XP_017297356.1 aspartate aminotransferase, mitochondrial in Kryptolebias marmoratus

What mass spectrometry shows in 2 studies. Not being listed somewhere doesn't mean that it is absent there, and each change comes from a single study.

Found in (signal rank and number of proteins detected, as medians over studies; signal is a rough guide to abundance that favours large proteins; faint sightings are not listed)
- liver: rank 34 of 800 (1 study)
- brain: rank 62 of 810 (1 study)
- forebrain: rank 98 of 1200 (1 study)
- gonad: rank 130 of 370 (1 study)